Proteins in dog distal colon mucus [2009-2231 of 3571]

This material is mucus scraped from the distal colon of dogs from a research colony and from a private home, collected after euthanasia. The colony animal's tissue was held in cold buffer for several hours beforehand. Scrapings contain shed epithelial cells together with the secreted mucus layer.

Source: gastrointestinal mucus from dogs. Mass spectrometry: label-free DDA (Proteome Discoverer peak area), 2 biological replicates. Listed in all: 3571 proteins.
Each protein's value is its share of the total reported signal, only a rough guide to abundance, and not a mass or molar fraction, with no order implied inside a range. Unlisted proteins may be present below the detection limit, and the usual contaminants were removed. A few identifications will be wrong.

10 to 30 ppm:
- A0A5F4BTM1 (Ig-like domain-containing protein)
- A0A5F4D9Q3 (Uncharacterized protein)
- A0A5F4DA72 (Uncharacterized protein)
- A0A5F4DE53 (HIG1 domain-containing protein)
- ACAD11 (Acyl-CoA dehydrogenase family member 11) [E2R0X5]
- ACSL3 (Acyl-CoA synthetase long chain family member 3) [J9P9G0]
- ACTR10 (Actin related protein 10) [E2RLP1]
- ADRM1 (Oxysterol-binding protein) [J9PB04]
- AGL (Glycogen debranching enzyme) [A0A5F4C1E4]
- ALCAM (CD166 antigen) [A0A5F4CCF4]
- AP3M1 (AP-3 complex subunit mu-1) [A0A5F4CA22]
- APOB (Apolipoprotein B) [F1P8Z5]
- ARFGAP2 (ADP ribosylation factor GTPase activating protein 2) [A0A5F4BVD7]
- ARFGAP3 (ADP ribosylation factor GTPase activating protein 3) [E2RT80]
- ARHGEF2 (Rho guanine nucleotide exchange factor 2) [F1PBF2]
- ATL2 (Atlastin GTPase 2) [A0A5F4BW61]
- B3GNT6 (Hexosyltransferase) [E2RNI7]
- BAG3 (BCL2 associated athanogene 3) [E2RA27]
- BCLAF1 (BCL2 associated transcription factor 1) [F6XCS5]
- BZW1 (Basic leucine zipper and W2 domains 1) [A0A5F4CC81]
- C15H1orf50 (Chromosome 15 C1orf50 homolog) [F6X7N2]
- CARD19 (Caspase recruitment domain family member 19) [F1PMA9]
- CARMIL1 (Capping protein regulator and myosin 1 linker 1) [A0A5F4CNA6]
- CCAR1 (Cell division cycle and apoptosis regulator 1) [A0A5F4D190]
- CCDC88C (Coiled-coil domain containing 88C) [F1PMI5]
- CD58 (Uncharacterized protein) [F1PBA0]
- CEP192 (Centrosomal protein 192) [A0A5F4BRT4]
- CHD4 (Chromodomain helicase DNA binding protein 4) [A0A5F4CQZ0]
- CHTOP (Chromatin target of PRMT1) [J9NUN6]
- CKM (Creatine kinase M-type) [A0A5F4DBW0]
- CNPY3 (Canopy FGF signaling regulator 3) [E2RDI0]
- CNPY4 (Canopy FGF signaling regulator 4) [E2RL97]
- CORO1C (Coronin) [F1Q1F6]
- CORO7 (Coronin) [A0A5F4CFC0]
- CRYBG1 (Crystallin beta-gamma domain containing 1) [A0A5F4DHB7]
- CSK (Tyrosine-protein kinase) [E2RFF7]
- CSRP1 (Cysteine and glycine rich protein 1) [A0A5F4DEU0]
- CUL3 (Cullin 3) [F1PU58]
- CUTA (CutA divalent cation tolerance homolog) [E2RRT8]
- CYTH1 (Cytohesin 1) [A0A5F4BSS6]
- CYTH3 (Cytohesin 3) [J9PA23]
- CZIB (CXXC motif containing zinc binding protein) [E2R5E7]
- DDX6 (DEAD-box helicase 6) [E2RR01]
- DHRS11 (Dehydrogenase/reductase 11) [F1PBC1]
- DNAJA3 (DnaJ heat shock protein family (Hsp40) member A3) [A0A5F4DDS4]
- DNAJB1 (DnaJ heat shock protein family (Hsp40) member B1) [E2R9D7]
- DOCK5 (Dedicator of cytokinesis 5) [A0A5F4D2A1]
- DPYD (Dihydropyrimidine dehydrogenase) [A0A5F4CL66]
- DYRK3 (Dual specificity tyrosine phosphorylation regulated kinase 3) [F1PZ82]
- ECPAS (Ecm29 proteasome adaptor and scaffold) [F1PYA6]
- EIF5B (Eukaryotic translation initiation factor 5B) [J9P504]
- EIPR1 (EARP complex and GARP complex interacting protein 1) [A0A5F4C864]
- ELMO1 (Engulfment and cell motility 1) [A0A5F4DDX9]
- EMC10 (ER membrane protein complex subunit 10) [A0A5F4C2X0]
- EML1 (EMAP like 1) [F1PB92]
- ERGIC1 (Endoplasmic reticulum-golgi intermediate compartment 1) [A0A5F4CAL6]
- EXOC2 (Exocyst complex component 2) [E2RCW3]
- F1PKU9 (COX6C domain-containing protein)
- F1PVR5 (Uncharacterized protein)
- FAM98A (Family with sequence similarity 98 member A) [J9NY36]
- FER1L6 (Fer-1 like family member 6) [A0A5F4CQ08]
- FLAD1 (FAD synthase) [F1PSQ8]
- GALNT1 (Polypeptide N-acetylgalactosaminyltransferase) [E2RM54]
- GBF1 (Golgi brefeldin A resistant guanine nucleotide exchange factor 1) [F1PB58]
- GCG (Glucagon) [E2RPI2]
- GLUL (Glutamine synthetase) [A0A5S6CWM5]
- GLYR1 (Glyoxylate reductase 1 homolog) [A0A5F4DC01]
- GNAI2 (Guanine nucleotide-binding protein G(i) subunit alpha-2) [A0A5F4BWN1]
- GOLPH3L (Golgi phosphoprotein 3 like) [J9P0D5]
- GOPC (Golgi associated PDZ and coiled-coil motif containing) [J9P210]
- GRPEL1 (GrpE like 1, mitochondrial) [E2RAZ6]
- GSTZ1 (Glutathione S-transferase zeta 1) [J9NVB0]
- HCFC1 (Host cell factor C1) [E2QXV1]
- HM13 (Histocompatibility minor 13) [E2RB96]
- HS1BP3 (HCLS1 binding protein 3) [E2RT33]
- HSD3B7 (Hydroxy-delta-5-steroid dehydrogenase, 3 beta- and steroid delta-isomerase 7) [E2QS16]
- HSPH1 (Heat shock protein family H (Hsp110) member 1) [F1PSZ2]
- IGBP1 (Immunoglobulin binding protein 1) [A0A5F4BQS9]
- ILK (Integrin linked kinase) [E2R5H4]
- IMPA2 (Inositol-1-monophosphatase) [A0A5F4BZN3]
- IRF2BP2 (Interferon regulatory factor 2 binding protein 2) [F1PG09]
- ISG20 (Interferon stimulated exonuclease gene 20) [F6X5D6]
- ITPR2 (Inositol 1,4,5-trisphosphate receptor type 2) [A0A5F4D2J0]
- J9NUE0 (DnaJ_C domain-containing protein)
- J9P7F4 (Uncharacterized protein)
- KIF21A (Kinesin family member 21A) [J9P7Y1]
- KLC2 (Kinesin light chain) [A0A5F4C2T3]
- KPNA4 (Importin subunit alpha) [E2RPB3]
- LAMA3 (Laminin subunit alpha 3) [A0A5F4DCI2]
- LAMB3 (Laminin subunit beta 3) [F1PFM5]
- LCMT1 (Leucine carboxyl methyltransferase 1) [J9P9V1]
- LIMS1 (LIM and senescent cell antigen-like-containing domain protein) [J9PBI1]
- LIN7C (Lin-7 homolog C, crumbs cell polarity complex component) [A0A5F4C8I5]
- LMNB2 (Lamin B2) [F1Q1E1]
- LNPK (Lunapark, ER junction formation factor) [A0A5F4D2Y9]
- LOC102155200 (Ferritin) [A0A5S6DQF4]
- LOC610994 (PKS_ER domain-containing protein) [J9P068]
- LSM6 (LSM6 homolog, U6 small nuclear RNA and mRNA degradation associated) [E2R8U8]
- M6PR (Mannose-6-phosphate receptor, cation dependent) [E2R4C1]
- MAPKAPK3 (MAPK activated protein kinase 3) [F1PU32]
- MAPRE3 (Microtubule associated protein RP/EB family member 3) [E2RDE0]
- MCCC1 (Methylcrotonoyl-CoA carboxylase 1) [F6XFZ9]
- MCFD2 (Multiple coagulation factor deficiency 2) [J9NWC4]
- MESD (Mesoderm development LRP chaperone) [A0A5F4CVG3]
- MIA3 (MIA SH3 domain ER export factor 3) [F1PZC1]
- MICU1 (Mitochondrial calcium uptake 1) [E2REQ6]
- MOGS (Mannosyl-oligosaccharide glucosidase) [E2R8C9]
- MPP5 (MAGUK p55 subfamily member 5) [A0A5F4C3N8]
- MRI1 (Methylthioribose-1-phosphate isomerase) [E2R7C2]
- MRPL18 (Mitochondrial ribosomal protein L18) [J9P2G0]
- MRPL21 (Mitochondrial ribosomal protein L21) [J9P2W1]
- MRPL22 (Mitochondrial ribosomal protein L22) [E2R7W5]
- MRPL28 (Mitochondrial ribosomal protein L28) [E2R0V9]
- MRPL39 (Mitochondrial ribosomal protein L39) [F1P8E4]
- MRPL49 (Mitochondrial ribosomal protein L49) [E2RSI0]
- MRPL54 (Mitochondrial ribosomal protein L54) [E2R5X3]
- MRPL9 (RIBOSOMAL_L9 domain-containing protein) [F1PJ57]
- MRPS15 (Mitochondrial ribosomal protein S15) [J9NTS2]
- MRPS26 (Mitochondrial ribosomal protein S26) [E2QW25]
- MRPS5 (Mitochondrial ribosomal protein S5) [E2RB92]
- MTCH1 (Mitochondrial carrier 1) [E2QUD3]
- MTDH (Metadherin) [A0A5F4CY74]
- MTM1 (Myotubularin 1) [A0A5F4D883]
- MTX2 (Metaxin 2) [A0A5F4CG35]
- MYO7A (Myosin VIIA) [A0A5F4DAK1]
- NAPG (NSF attachment protein gamma) [E2R561]
- NCBP1 (Nuclear cap binding protein subunit 1) [F1PUP7]
- NCOA5 (Nuclear receptor coactivator 5) [J9NTL0]
- NOP56 (NOP56 ribonucleoprotein) [E2QU53]
- NPC1 (NPC intracellular cholesterol transporter 1) [A0A5F4CVI0]
- NUCKS1 (Nuclear casein kinase and cyclin dependent kinase substrate 1) [F1P9H9]
- NUP93 (Nuclear pore complex protein Nup93) [A0A5F4CIN4]
- OAT (Ornithine aminotransferase) [F1Q2A2]
- OXNAD1 (Oxidoreductase NAD binding domain containing 1) [E2R4V9]
- PALM2AKAP2 (Uncharacterized protein) [A0A5F4C213]
- PCYT2 (Phosphate cytidylyltransferase 2, ethanolamine) [F1PIT0]
- PDAP1 (PDGFA associated protein 1) [F1PU14]
- PDE4DIP (Phosphodiesterase 4D interacting protein) [A0A5F4BTE5]
- PDK2 (Protein-serine/threonine kinase) [F1P918]
- PDLIM2 (PDZ and LIM domain 2) [F1PQW6]
- PEX14 (Peroxin-14) [J9NV40]
- PGM3 (Phosphoglucomutase 3) [E2R5Z9]
- PGRMC2 (Progesterone receptor membrane component 2) [F1PN69]
- PIGT (Phosphatidylinositol glycan anchor biosynthesis class T) [A0A5F4D9P3]
- PKN1 (Protein kinase N1) [A0A5F4CUC6]
- POLR2C (RNA polymerase II subunit C) [E2RQ42]
- POR (NADPH--cytochrome P450 reductase) [F1P7R1]
- PPP1R2 (Uncharacterized protein) [J9NWE6]
- PPP3CA (Serine/threonine-protein phosphatase) [A0A5F4CDS7]
- PPP3CB (Serine/threonine-protein phosphatase) [A0A5F4DEY0]
- PPP3CC (Serine/threonine-protein phosphatase) [A0A5F4DNK8]
- PPP5C (Serine/threonine-protein phosphatase) [F1PV61]
- PRMT5 (Protein arginine N-methyltransferase 5) [A0A5F4C6P0]
- PSEN1 (Presenilin) [F1PHD2]
- PUF60 (Poly(U) binding splicing factor 60) [E2RA48]
- PXN (Paxillin) [A0A5F4BQ29]
- RAB11FIP1 (RAB11 family interacting protein 1) [A0A5F4C7Q2]
- RAD23A (UV excision repair protein RAD23) [A0A5F4C2S2]
- RBM25 (RNA binding motif protein 25) [E2RQR0]
- RCC2 (Regulator of chromosome condensation 2) [E2QWR3]
- RDH11 (Retinol dehydrogenase 11) [A0A5F4C364]
- RFK (Riboflavin kinase) [J9NSA8]
- RIPK1 (Receptor interacting serine/threonine kinase 1) [F1PQX4]
- RO60 (Ro60, Y RNA binding protein) [A0A5F4D1F4]
- ROCK1 (Rho associated coiled-coil containing protein kinase 1) [A0A5F4BRJ3]
- RP2 (Protein XRP2) [E2RK13]
- RPRD1B (Regulation of nuclear pre-mRNA domain containing 1B) [E2RRZ8]
- SAE1 (SUMO1 activating enzyme subunit 1) [A0A5F4BUH9]
- SCG2 (Secretogranin II) [E2RQX8]
- SCPEP1 (Carboxypeptidase) [F1PSP6]
- SDHD (Succinate dehydrogenase [ubiquinone] cytochrome b small subunit) [A0A5F4DEW2]
- SEL1L (SEL1L adaptor subunit of ERAD E3 ubiquitin ligase) [A0A5F4DDA5]
- SEPHS1 (Selenophosphate synthetase 1) [A0A5F4CV92]
- SEPTIN11 (Septin 11) [A0A5F4DI47]
- SEPTIN6 (Septin 6) [A0A5F4CL23]
- SERPINB8 (Serpin family B member 8) [F1PIV3]
- SF3A1 (Splicing factor 3a subunit 1) [E2RDL8]
- SKP1 (S-phase kinase associated protein 1) [E2RRW0]
- SLC25A18 (Solute carrier family 25 member 18) [F1Q248]
- SLC25A21 (Solute carrier family 25 member 21) [A0A5F4CZ30]
- SMC3 (Structural maintenance of chromosomes 3) [A0A5F4DC24]
- SNAP29 (Synaptosome associated protein 29) [E2RBC7]
- SNF8 (Vacuolar-sorting protein SNF8) [E2RTF6]
- SNX27 (Sorting nexin 27) [E2RM53]
- SPTB (Spectrin beta chain) [F1Q253]
- SRP54 (Signal recognition particle 54 kDa protein) [A0A5F4C8D8]
- SRPRA (Signal recognition particle receptor subunit alpha) [F1PLH3]
- ST6GALNAC1 (ST6 N-acetylgalactosaminide alpha-2,6-sialyltransferase 1) [F1PDK7]
- STK4 (Serine/threonine kinase 4) [F1PGB1]
- STX4 (Syntaxin 4) [F6V9G5]
- SUN1 (Sad1 and UNC84 domain containing 1) [A0A5F4CK34]
- SYNE3 (Spectrin repeat containing nuclear envelope family member 3) [E2RIL1]
- SYNJ2BP (PDZ domain-containing protein) [F1P8B1]
- SYTL2 (Synaptotagmin like 2) [A0A5F4CHQ1]
- TBX19 (T-box transcription factor TBX19) [A0A5F4CYS4]
- THNSL1 (Threonine synthase like 1) [E2RR17]
- TIAL1 (TIA1 cytotoxic granule associated RNA binding protein like 1) [E2RA41]
- TMC5 (Transmembrane channel-like protein) [J9NXD8]
- TMCO1 (Calcium load-activated calcium channel) [E2RGT2]
- TMEM106B (Transmembrane protein 106B) [F1PLM7]
- TMEM120A (Transmembrane protein 120A) [A0A5F4BUA2]
- TMEM43 (Transmembrane protein 43) [J9PA19]
- TMEM87A (Transmembrane protein 87A) [A0A5F4C2G5]
- TOLLIP (Toll interacting protein) [F1PGY6]
- TRAPPC4 (Trafficking protein particle complex subunit) [E2RSA9]
- TRIM25 (Tripartite motif containing 25) [F1PTE2]
- TRPV4 (GLTP domain-containing protein) [E2R7T7]
- UBA3 (Ubiquitin like modifier activating enzyme 3) [A0A5F4BUT4]
- UBA6 (Ubiquitin like modifier activating enzyme 6) [A0A5F4C7J5]
- UCHL5 (Ubiquitin carboxyl-terminal hydrolase) [A0A5F4DD83]
- UFC1 (Ubiquitin-fold modifier conjugating enzyme 1) [A0A5F4BR94]
- UGGT2 (UDP-glucose glycoprotein glucosyltransferase 2) [A0A5F4CZ46]
- USP24 (Ubiquitin specific peptidase 24) [E2R970]
- USP4 (Ubiquitin carboxyl-terminal hydrolase) [A0A5F4DB17]
- VIM (IF rod domain-containing protein) [A0A5F4DGN4]
- VMP1 (Vacuole membrane protein 1) [A0A5F4CIB8]
- VPS11 (Vacuolar protein sorting-associated protein 11 homolog) [E2RSE8]
- VPS36 (Vacuolar protein sorting 36 homolog) [E2QV84]
- VWA8 (von Willebrand factor A domain containing 8) [A0A5F4D2D8]
- WARS2 (Tryptophanyl tRNA synthetase 2, mitochondrial) [A0A5F4D7V9]
- XPO7 (Exportin 7) [E2RH14]
- YES1 (Tyrosine-protein kinase) [F1PSB7]
- ZC3HAV1 (Zinc finger CCCH-type containing, antiviral 1) [J9P1L5]